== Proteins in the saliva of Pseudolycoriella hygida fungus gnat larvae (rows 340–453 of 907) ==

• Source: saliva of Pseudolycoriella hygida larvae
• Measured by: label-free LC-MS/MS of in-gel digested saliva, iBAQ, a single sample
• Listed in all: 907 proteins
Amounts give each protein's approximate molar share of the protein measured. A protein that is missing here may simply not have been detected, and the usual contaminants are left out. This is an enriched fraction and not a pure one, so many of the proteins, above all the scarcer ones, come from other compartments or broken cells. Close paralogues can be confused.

340. Bhyg_05958-RAproteinName:"SimilartoJafra – Bhyg_05958-RA protein Name:Similar to Jafrac1 Peroxiredoxin 1 (Drosophila melanogaster) AED:0.09 eAED:0.09 QI:454	0.023%
341. Bhyg_09454-RAproteinName:"Proteinofunkno – Bhyg_09454-RA protein Name:Protein of unknown function AED:0.05 eAED:0.07 QI:112	0.023%
342. Bhyg_14916-RAproteinName:"SimilartoLIPIL – Bhyg_14916-RA protein Name:Similar to LIPI Lipase member I (Homo sapiens) AED:0.10 eAED:0.10 QI:334	0.023%
343. Bhyg_13602-RAproteinName:"Similartovit-6 – Bhyg_13602-RA protein Name:Similar to vit-6 Vitellogenin-6 (Caenorhabditis elegans) AED:0.01 eAED:0.01 QI:68	0.023%
344. Bhyg_13702-RAproteinName:"SimilartoUpf1R – Bhyg_13702-RA protein Name:Similar to Upf1 Regulator of nonsense transcripts 1 homolog (Drosophila melanogaster) AED:0.08 eAED:0.08 QI:216	0.023%
345. Bhyg_08478-RAproteinName:"Similartoaad-a – Bhyg_08478-RA protein Name:Similar to aad-a Alpha-aspartyl dipeptidase (Xenopus laevis) AED:0.00 eAED:0.00 QI:151	0.023%
346. Bhyg_07668-RAproteinName:"Proteinofunkno – Bhyg_07668-RA protein Name:Protein of unknown function AED:0.68 eAED:0.32 QI:15	0.022%
347. Bhyg_09232-RAproteinName:"SimilartomtpnM – Bhyg_09232-RA protein Name:Similar to mtpn Myotrophin (Danio rerio) AED:0.26 eAED:0.26 QI:19	0.022%
348. Bhyg_08394-RAproteinName:"SimilartoManfM – Bhyg_08394-RA protein Name:Similar to Manf Mesencephalic astrocyte-derived neurotrophic factor homolog (Drosophila erecta) AED:0.08 eAED:0.08 QI:314	0.021%
349. Bhyg_01248-RAproteinName:"Proteinofunkno – Bhyg_01248-RA protein Name:Protein of unknown function AED:0.19 eAED:0.17 QI:0	0.021%
350. Bhyg_05487-RAproteinName:"SimilartoNacal – Bhyg_05487-RA protein Name:Similar to Nacalpha Nascent polypeptide-associated complex subunit alpha (Drosophila melanogaster) AED:0.13 eAED:0.21 QI:0	0.021%
351. Bhyg_05119-RAproteinName:"SimilartoRpL96 – Bhyg_05119-RA protein Name:Similar to RpL9 60S ribosomal protein L9 (Drosophila melanogaster) AED:0.22 eAED:0.22 QI:442	0.021%
352. Bhyg_04913-RAproteinName:"SimilartoEndog – Bhyg_04913-RA protein Name:Similar to Endoglucanase (Cryptopygus antarcticus) AED:0.06 eAED:0.06 QI:177	0.021%
353. Bhyg_08452-RAproteinName:"SimilartoRpL23 – Bhyg_08452-RA protein Name:Similar to RpL23-A 60S ribosomal protein L23 (Aedes aegypti) AED:0.28 eAED:0.30 QI:13	0.021%
354. Bhyg_17118-RAproteinName:"SimilartoRpS11 – Bhyg_17118-RA protein Name:Similar to RpS11 40S ribosomal protein S11 (Drosophila yakuba) AED:0.24 eAED:0.24 QI:53	0.021%
355. Bhyg_17237-RAproteinName:"SimilartoPRDX5 – Bhyg_17237-RA protein Name:Similar to PRDX5 Peroxiredoxin-5, mitochondrial (Homo sapiens) AED:0.05 eAED:0.05 QI:155	0.02%
356. Bhyg_14218-RAproteinName:"SimilartoRpL86 – Bhyg_14218-RA protein Name:Similar to RpL8 60S ribosomal protein L8 (Drosophila melanogaster) AED:0.02 eAED:0.02 QI:315	0.02%
357. Bhyg_13564-RAproteinName:"SimilartoCaf1- – Bhyg_13564-RA protein Name:Similar to Caf1-55 Chromatin assembly factor 1 p55 subunit (Drosophila melanogaster) AED:0.19 eAED:0.22 QI:0	0.02%
358. Bhyg_11061-RAproteinName:"SimilartoRpL7A – Bhyg_11061-RA protein Name:Similar to RpL7A 60S ribosomal protein L7a (Drosophila melanogaster) AED:0.08 eAED:0.08 QI:167	0.02%
359. Bhyg_11000-RAproteinName:"SimilartoRpL15 – Bhyg_11000-RA protein Name:Similar to RpL15 60S ribosomal protein L15 (Drosophila melanogaster) AED:0.24 eAED:0.24 QI:47	0.02%
360. Bhyg_10309-RAproteinName:"SimilartoTubul – Bhyg_10309-RA protein Name:Similar to Tubulin beta-2 chain (Homarus americanus) AED:0.12 eAED:0.12 QI:1024	0.02%
361. Bhyg_17785-RAproteinName:"SimilartoGSTM2 – Bhyg_17785-RA protein Name:Similar to GSTM2 Glutathione S-transferase 2 (Gallus gallus) AED:0.02 eAED:0.02 QI:129	0.02%
362. Bhyg_16972-RAproteinName:"SimilartoF40A3 – Bhyg_16972-RA protein Name:Similar to F40A3.3 Phosphatidylethanolamine-binding protein homolog F40A3.3 (Caenorhabditis elegans) AED:0.16 eAED:0.19 QI:0	0.019%
363. Bhyg_03927-RAproteinName:"SimilartoFatty – Bhyg_03927-RA protein Name:Similar to Fatty acid-binding protein, muscle (Schistocerca gregaria) AED:0.49 eAED:0.49 QI:58	0.019%
364. Bhyg_14388-RAproteinName:"SimilartoUK114 – Bhyg_14388-RA protein Name:Similar to UK114 RutC family protein UK114 (Drosophila melanogaster) AED:0.17 eAED:0.17 QI:141	0.019%
365. Bhyg_15786-RAproteinName:"SimilartoATPsy – Bhyg_15786-RA protein Name:Similar to ATPsynbeta ATP synthase subunit beta, mitochondrial (Drosophila melanogaster) AED:0.02 eAED:0.02 QI:0	0.019%
366. Bhyg_02021-RAproteinName:"SimilartoAPN2A – Bhyg_02021-RA protein Name:Similar to APN2 Aminopeptidase N (Manduca sexta) AED:0.04 eAED:0.04 QI:0	0.019%
367. Bhyg_04541-RAproteinName:"Proteinofunkno – Bhyg_04541-RA protein Name:Protein of unknown function AED:0.40 eAED:0.80 QI:0	0.019%
368. Bhyg_15363-RAproteinName:"SimilartoPgd6- – Bhyg_15363-RA protein Name:Similar to Pgd 6-phosphogluconate dehydrogenase, decarboxylating (Ceratitis capitata) AED:0.13 eAED:0.13 QI:175	0.019%
369. Bhyg_16172-RAproteinName:"SimilartoAKR1E – Bhyg_16172-RA protein Name:Similar to AKR1E2 1,5-anhydro-D-fructose reductase (Sus scrofa) AED:0.14 eAED:0.14 QI:41	0.018%
370. Bhyg_10105-RAproteinName:"Similartobtf3l – Bhyg_10105-RA protein Name:Similar to btf3l4 Transcription factor BTF3 homolog 4 (Danio rerio) AED:0.03 eAED:0.03 QI:371	0.018%
371. Bhyg_03888-RAproteinName:"SimilartobprBa – Bhyg_03888-RA protein Name:Similar to bpr Bacillopeptidase F (Bacillus subtilis (strain 168)) AED:0.00 eAED:0.00 QI:120	0.018%
372. Bhyg_09101-RAproteinName:"Proteinofunkno – Bhyg_09101-RA protein Name:Protein of unknown function AED:0.16 eAED:0.16 QI:376	0.018%
373. Bhyg_09068-RAproteinName:"SimilartobprBa – Bhyg_09068-RA protein Name:Similar to bpr Bacillopeptidase F (Bacillus subtilis (strain 168)) AED:0.87 eAED:1.00 QI:0	0.018%
374. Bhyg_02239-RAproteinName:"SimilartoADAMT – Bhyg_02239-RA protein Name:Similar to ADAMTS5 A disintegrin and metalloproteinase with thrombospondin motifs 5 (Fragment) (Bos taurus) AED:0.04 eAED:0.04 QI:664	0.018%
375. Bhyg_07977-RAproteinName:"SimilartoMlc-c – Bhyg_07977-RA protein Name:Similar to Mlc-c Myosin-2 essential light chain (Drosophila melanogaster) AED:0.30 eAED:0.30 QI:15	0.017%
376. Bhyg_11311-RAproteinName:"SimilartoACY1A – Bhyg_11311-RA protein Name:Similar to ACY1 Aminoacylase-1 (Homo sapiens) AED:0.08 eAED:0.08 QI:408	0.017%
377. Bhyg_14270-RAproteinName:"SimilartoflrAc – Bhyg_14270-RA protein Name:Similar to flr Actin-interacting protein 1 (Drosophila melanogaster) AED:0.21 eAED:0.21 QI:335	0.017%
378. Bhyg_04536-RAproteinName:"Proteinofunkno – Bhyg_04536-RA protein Name:Protein of unknown function AED:0.77 eAED:0.79 QI:38	0.017%
379. Bhyg_14653-RAproteinName:"SimilartoFABP3 – Bhyg_14653-RA protein Name:Similar to FABP3 Fatty acid-binding protein, heart (Ictidomys tridecemlineatus) AED:0.04 eAED:0.04 QI:0	0.016%
380. Bhyg_05019-RAproteinName:"SimilartoVhaSF – Bhyg_05019-RA protein Name:Similar to VhaSFD V-type proton ATPase subunit H (Drosophila melanogaster) AED:0.25 eAED:0.26 QI:0	0.016%
381. Bhyg_16067-RAproteinName:"Similartoacp7A – Bhyg_16067-RA protein Name:Similar to acp7 Acid phosphatase type 7 (Danio rerio) AED:0.20 eAED:0.20 QI:1	0.016%
382. Bhyg_14544-RAproteinName:"SimilartoRpL32 – Bhyg_14544-RA protein Name:Similar to RpL32 60S ribosomal protein L32 (Drosophila yakuba) AED:0.42 eAED:0.42 QI:74	0.016%
383. Bhyg_14804-RAproteinName:"SimilartoSJCHG – Bhyg_14804-RA protein Name:Similar to SJCHGC01960 10 kDa heat shock protein, mitochondrial (Schistosoma japonicum) AED:0.05 eAED:0.05 QI:282	0.016%
384. Bhyg_02933-RAproteinName:"SimilartoGOT2A – Bhyg_02933-RA protein Name:Similar to GOT2 Aspartate aminotransferase, mitochondrial (Equus caballus) AED:0.18 eAED:0.18 QI:231	0.016%
385. Bhyg_00499-RAproteinName:"SimilartoHPD4- – Bhyg_00499-RA protein Name:Similar to HPD 4-hydroxyphenylpyruvate dioxygenase (Bos taurus) AED:0.13 eAED:0.13 QI:96	0.016%
386. Bhyg_04716-RAproteinName:"SimilartoCD109 – Bhyg_04716-RA protein Name:Similar to CD109 CD109 antigen (Homo sapiens) AED:0.09 eAED:0.09 QI:242	0.016%
387. Bhyg_11251-RAproteinName:"SimilartoRpL10 – Bhyg_11251-RA protein Name:Similar to RpL10 60S ribosomal protein L10 (Drosophila melanogaster) AED:0.26 eAED:0.26 QI:0	0.015%
388. Bhyg_02547-RAproteinName:"SimilartoCYN1C – Bhyg_02547-RA protein Name:Similar to CYN1 Cyanate hydratase (Laccaria bicolor (strain S238N-H82 / ATCC MYA-4686)) AED:0.27 eAED:0.27 QI:0	0.015%
389. Bhyg_00740-RAproteinName:"Proteinofunkno – Bhyg_00740-RA protein Name:Protein of unknown function AED:0.77 eAED:0.77 QI:0	0.015%
390. Bhyg_08429-RAproteinName:"SimilartoCyt-b – Bhyg_08429-RA protein Name:Similar to Cyt-b5 Cytochrome b5 (Drosophila melanogaster) AED:0.15 eAED:0.15 QI:0	0.015%
391. Bhyg_02048-RAproteinName:"SimilartoCD109 – Bhyg_02048-RA protein Name:Similar to CD109 CD109 antigen (Homo sapiens) AED:0.46 eAED:0.05 QI:12	0.015%
392. Bhyg_07140-RAproteinName:"SimilartoAclyA – Bhyg_07140-RA protein Name:Similar to Acly ATP-citrate synthase (Mus musculus) AED:0.12 eAED:0.13 QI:746	0.015%
393. Bhyg_03301-RAproteinName:"SimilartoARF1A – Bhyg_03301-RA protein Name:Similar to ARF1 ADP-ribosylation factor 1 (Locusta migratoria) AED:0.24 eAED:0.24 QI:0	0.015%
394. Bhyg_09254-RAproteinName:"SimilartomeshP – Bhyg_09254-RA protein Name:Similar to mesh Protein mesh (Drosophila melanogaster) AED:0.06 eAED:0.06 QI:300	0.015%
395. Bhyg_07016-RAproteinName:"SimilartoPgm1P – Bhyg_07016-RA protein Name:Similar to Pgm1 Phosphoglucomutase (Drosophila melanogaster) AED:0.12 eAED:0.12 QI:0	0.015%
396. Bhyg_09508-RAproteinName:"Proteinofunkno – Bhyg_09508-RA protein Name:Protein of unknown function AED:0.28 eAED:0.40 QI:90	0.015%
397. Bhyg_10728-RAproteinName:"SimilartopugC- – Bhyg_10728-RA protein Name:Similar to pug C-1-tetrahydrofolate synthase, cytoplasmic (Drosophila melanogaster) AED:0.20 eAED:0.20 QI:43	0.015%
398. Bhyg_16422-RAproteinName:"SimilartoUBE2V – Bhyg_16422-RA protein Name:Similar to UBE2V1 Ubiquitin-conjugating enzyme E2 variant 1 (Gallus gallus) AED:0.03 eAED:0.03 QI:264	0.014%
399. Bhyg_05628-RAproteinName:"SimilartoVenom – Bhyg_05628-RA protein Name:Similar to Venom serine carboxypeptidase (Apis mellifera) AED:0.11 eAED:0.11 QI:0	0.014%
400. Bhyg_16514-RAproteinName:"SimilartofhFum – Bhyg_16514-RA protein Name:Similar to fh Fumarate hydratase, mitochondrial (Danio rerio) AED:0.06 eAED:0.06 QI:136	0.014%
401. Bhyg_10161-RAproteinName:"SimilartoCG445 – Bhyg_10161-RA protein Name:Similar to CG4456 Rhodanese domain-containing protein CG4456 (Drosophila melanogaster) AED:0.30 eAED:0.30 QI:315	0.014%
402. Bhyg_00916-RAproteinName:"SimilartoMIMI_ – Bhyg_00916-RA protein Name:Similar to MIMI_L662 Uncharacterized protein L662 (Acanthamoeba polyphaga mimivirus) AED:0.68 eAED:0.68 QI:19	0.014%
403. Bhyg_17947-RAproteinName:"SimilartoEsdS- – Bhyg_17947-RA protein Name:Similar to Esd S-formylglutathione hydrolase (Rattus norvegicus) AED:0.16 eAED:0.16 QI:0	0.014%
404. Bhyg_15447-RAproteinName:"SimilartoParcx – Bhyg_15447-RA protein Name:Similar to Parcxpwex01 40S ribosomal protein S3a (Periplaneta americana) AED:0.30 eAED:0.33 QI:8	0.014%
405. Bhyg_02004-RAproteinName:"Proteinofunkno – Bhyg_02004-RA protein Name:Protein of unknown function AED:0.16 eAED:0.16 QI:66	0.014%
406. Bhyg_05979-RAproteinName:"Proteinofunkno – Bhyg_05979-RA protein Name:Protein of unknown function AED:0.48 eAED:0.48 QI:0	0.014%
407. Bhyg_01806-RAproteinName:"SimilartoRpL38 – Bhyg_01806-RA protein Name:Similar to RpL38 60S ribosomal protein L38 (Aedes aegypti) AED:0.34 eAED:0.34 QI:0	0.014%
408. Bhyg_13716-RAproteinName:"Proteinofunkno – Bhyg_13716-RA protein Name:Protein of unknown function AED:0.08 eAED:0.08 QI:122	0.014%
409. Bhyg_12909-RAproteinName:"Proteinofunkno – Bhyg_12909-RA protein Name:Protein of unknown function AED:0.87 eAED:0.88 QI:0	0.014%
410. Bhyg_13632-RAproteinName:"SimilartoSordS – Bhyg_13632-RA protein Name:Similar to Sord Sorbitol dehydrogenase (Rattus norvegicus) AED:0.25 eAED:0.25 QI:168	0.014%
411. Bhyg_06525-RAproteinName:"SimilartoFBP1F – Bhyg_06525-RA protein Name:Similar to FBP1 Fructose-1,6-bisphosphatase 1 (Sus scrofa) AED:0.35 eAED:0.35 QI:321	0.014%
412. Bhyg_11117-RAproteinName:"SimilartoFER1F – Bhyg_11117-RA protein Name:Similar to FER1 Ferritin-1, chloroplastic (Zea mays) AED:0.25 eAED:0.25 QI:344	0.014%
413. Bhyg_17738-RAproteinName:"SimilartoRpS64 – Bhyg_17738-RA protein Name:Similar to RpS6 40S ribosomal protein S6 (Glossina morsitans morsitans) AED:0.04 eAED:0.04 QI:0	0.014%
414. Bhyg_06761-RAproteinName:"SimilartoCG355 – Bhyg_06761-RA protein Name:Similar to CG3556 Uncharacterized protein CG3556 (Drosophila melanogaster) AED:0.21 eAED:0.21 QI:0	0.014%
415. Bhyg_15669-RAproteinName:"SimilartoTm1Tr – Bhyg_15669-RA protein Name:Similar to Tm1 Tropomyosin-1, isoforms 9A/A/B (Drosophila melanogaster) AED:0.25 eAED:0.27 QI:0	0.014%
416. Bhyg_10010-RAproteinName:"SimilartocexEx – Bhyg_10010-RA protein Name:Similar to cex Exoglucanase/xylanase (Cellulomonas fimi) AED:0.01 eAED:0.01 QI:339	0.014%
417. Bhyg_15594-RAproteinName:"SimilartoAAEL0 – Bhyg_15594-RA protein Name:Similar to AAEL007818 Trypsin 3A1 (Aedes aegypti) AED:0.09 eAED:0.09 QI:30	0.013%
418. Bhyg_12979-RAproteinName:"SimilartoHsp90 – Bhyg_12979-RA protein Name:Similar to Hsp90b1 Endoplasmin (Rattus norvegicus) AED:0.06 eAED:0.06 QI:331	0.013%
419. Bhyg_13170-RAproteinName:"SimilartoAGAP0	0.013%
420. Bhyg_04743-RAproteinName:"SimilartotpmtP – Bhyg_04743-RA protein Name:Similar to tpmt Probable thiopurine S-methyltransferase (Danio rerio) AED:0.38 eAED:0.29 QI:64	0.013%
421. Bhyg_08126-RAproteinName:"SimilartoPtgr1 – Bhyg_08126-RA protein Name:Similar to Ptgr1 Prostaglandin reductase 1 (Cavia porcellus) AED:0.08 eAED:0.08 QI:400	0.013%
422. Bhyg_13959-RAproteinName:"SimilartoSpn88 – Bhyg_13959-RA protein Name:Similar to Spn88Ea Serine protease inhibitor 88Ea (Drosophila melanogaster) AED:0.07 eAED:0.07 QI:1548	0.013%
423. Bhyg_14277-RAproteinName:"SimilartoPIPPr – Bhyg_14277-RA protein Name:Similar to PIP Proline iminopeptidase (Arabidopsis thaliana) AED:0.42 eAED:0.42 QI:0	0.013%
424. Bhyg_07056-RAproteinName:"Proteinofunkno – Bhyg_07056-RA protein Name:Protein of unknown function AED:0.03 eAED:0.03 QI:367	0.013%
425. Bhyg_14935-RAproteinName:"SimilartoFAHD2 – Bhyg_14935-RA protein Name:Similar to FAHD2 Fumarylacetoacetate hydrolase domain-containing protein 2 (Bos taurus) AED:0.06 eAED:0.06 QI:68	0.013%
426. Bhyg_08691-RAproteinName:"SimilartoHsd17 – Bhyg_08691-RA protein Name:Similar to Hsd17b4 Peroxisomal multifunctional enzyme type 2 (Rattus norvegicus) AED:0.01 eAED:0.01 QI:423	0.013%
427. Bhyg_15668-RAproteinName:"SimilartoTm2Tr – Bhyg_15668-RA protein Name:Similar to Tm2 Tropomyosin-2 (Drosophila melanogaster) AED:0.09 eAED:0.09 QI:376	0.013%
428. Bhyg_05799-RAproteinName:"SimilartoAGAP0 – Bhyg_05799-RA protein Name:Similar to AGAP007347 Lysozyme c-1 (Anopheles gambiae) AED:0.54 eAED:0.56 QI:0	0.013%
429. Bhyg_11324-RAproteinName:"Similartofkbp1 – Bhyg_11324-RA protein Name:Similar to fkbp1a Peptidyl-prolyl cis-trans isomerase FKBP1A (Xenopus laevis) AED:0.04 eAED:0.04 QI:271	0.012%
430. Bhyg_13240-RAproteinName:"SimilartoCarbo – Bhyg_13240-RA protein Name:Similar to Carboxypeptidase B (Astacus astacus) AED:0.03 eAED:0.03 QI:136	0.012%
431. Bhyg_08032-RAproteinName:"SimilartoUbe2g – Bhyg_08032-RA protein Name:Similar to Ube2g1 Ubiquitin-conjugating enzyme E2 G1 (Rattus norvegicus) AED:0.05 eAED:0.05 QI:54	0.012%
432. Bhyg_06899-RAproteinName:"SimilartoALDH2 – Bhyg_06899-RA protein Name:Similar to ALDH2 Aldehyde dehydrogenase, mitochondrial (Mesocricetus auratus) AED:0.17 eAED:0.17 QI:372	0.012%
433. Bhyg_02171-RAproteinName:"SimilartoSPAC4	0.012%
434. Bhyg_02452-RAproteinName:"SimilartoAper1 – Bhyg_02452-RA protein Name:Similar to Aper1 Peritrophin-1 (Anopheles gambiae) AED:0.12 eAED:0.01 QI:83	0.012%
435. Bhyg_17245-RAproteinName:"SimilartoCYB5R – Bhyg_17245-RA protein Name:Similar to CYB5R3 NADH-cytochrome b5 reductase 3 (Homo sapiens) AED:0.03 eAED:0.03 QI:0	0.012%
436. Bhyg_02311-RAproteinName:"SimilartoCHYM2 – Bhyg_02311-RA protein Name:Similar to CHYM2 Chymotrypsin-2 (Anopheles gambiae) AED:0.46 eAED:0.47 QI:31	0.012%
437. Bhyg_13866-RAproteinName:"SimilartoNep2N – Bhyg_13866-RA protein Name:Similar to Nep2 Neprilysin-2 (Drosophila melanogaster) AED:0.12 eAED:0.12 QI:0	0.012%
438. Bhyg_11038-RAproteinName:"SimilartoAcyl- – Bhyg_11038-RA protein Name:Similar to Acyl-CoA-binding protein homolog (Manduca sexta) AED:0.06 eAED:0.06 QI:166	0.012%
439. Bhyg_04345-RAproteinName:"SimilartoRpL17 – Bhyg_04345-RA protein Name:Similar to RpL17 60S ribosomal protein L17 (Phlebotomus papatasi) AED:0.05 eAED:0.05 QI:332	0.012%
440. Bhyg_12474-RAproteinName:"Proteinofunkno – Bhyg_12474-RA protein Name:Protein of unknown function AED:0.30 eAED:0.33 QI:10	0.012%
441. Bhyg_14313-RAproteinName:"SimilartoCPBCa – Bhyg_14313-RA protein Name:Similar to CPB Carboxypeptidase B (Helicoverpa zea) AED:0.56 eAED:0.45 QI:35	0.012%
442. Bhyg_00973-RAproteinName:"Proteinofunkno – Bhyg_00973-RA protein Name:Protein of unknown function AED:0.04 eAED:0.04 QI:196	0.012%
443. Bhyg_10989-RAproteinName:"SimilartoMyoph – Bhyg_10989-RA protein Name:Similar to Myophilin (Echinococcus granulosus) AED:0.47 eAED:0.47 QI:0	0.012%
444. Bhyg_01565-RAproteinName:"SimilartoSam-S – Bhyg_01565-RA protein Name:Similar to Sam-S S-adenosylmethionine synthase (Drosophila melanogaster) AED:0.28 eAED:0.28 QI:0	0.012%
445. Bhyg_13472-RAproteinName:"SimilartoGST1G – Bhyg_13472-RA protein Name:Similar to GST1 Glutathione S-transferase 1-1 (Lucilia cuprina) AED:0.38 eAED:0.38 QI:0	0.012%
446. Bhyg_09733-RAproteinName:"SimilartoRpL13 – Bhyg_09733-RA protein Name:Similar to RpL13 60S ribosomal protein L13 (Drosophila melanogaster) AED:0.19 eAED:0.19 QI:0	0.012%
447. Bhyg_14047-RAproteinName:"SimilartoGstD1 – Bhyg_14047-RA protein Name:Similar to GstD1 Glutathione S-transferase 1, isoform C (Anopheles gambiae) AED:0.10 eAED:0.10 QI:218	0.012%
448. Bhyg_03012-RAproteinName:"SimilartoGlyPG – Bhyg_03012-RA protein Name:Similar to GlyP Glycogen phosphorylase (Drosophila melanogaster) AED:0.28 eAED:0.28 QI:0	0.012%
449. Bhyg_14040-RAproteinName:"Proteinofunkno – Bhyg_14040-RA protein Name:Protein of unknown function AED:0.44 eAED:0.74 QI:39	0.011%
450. Bhyg_11517-RAproteinName:"SimilartoSHMT1 – Bhyg_11517-RA protein Name:Similar to SHMT1 Serine hydroxymethyltransferase, cytosolic (Ovis aries) AED:0.29 eAED:0.29 QI:217	0.011%
451. Bhyg_10422-RAproteinName:"Similartoalh-9 – Bhyg_10422-RA protein Name:Similar to alh-9 Putative aldehyde dehydrogenase family 7 member A1 homolog (Caenorhabditis elegans) AED:0.03 eAED:0.03 QI:731	0.011%
452. Bhyg_16678-RAproteinName:"SimilartoC1qbp – Bhyg_16678-RA protein Name:Similar to C1qbp Complement component 1 Q subcomponent-binding protein, mitochondrial (Rattus norvegicus) AED:0.07 eAED:0.07 QI:238	0.011%
453. Bhyg_11608-RAproteinName:"SimilartoSRBD1 – Bhyg_11608-RA protein Name:Similar to SRBD1 S1 RNA-binding domain-containing protein 1 (Pongo abelii) AED:0.12 eAED:0.12 QI:0	0.011%